Title: CELE_F25H9.7 Succinate dehydrogenase assembly factor 3 in Caenorhabditis elegans

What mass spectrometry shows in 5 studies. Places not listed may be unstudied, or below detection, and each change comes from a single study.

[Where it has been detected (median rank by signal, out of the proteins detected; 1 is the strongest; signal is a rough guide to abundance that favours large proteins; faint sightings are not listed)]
young adult  #2800 of 5200 (2 studies, 2400 to 3200)
whole animal  #3100 of 6000 (1 study)
whole body  #3300 of 5100 (2 studies, 3200 to 3300)

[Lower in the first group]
ufd-3 mutant vs wild type — whole Caenorhabditis elegans worms — 1.8-fold (n=3)
adult day 12 vs adult day 2, both control RNAi — whole adult Caenorhabditis elegans worms fed E. coli HT115 — 1.6-fold (n=5)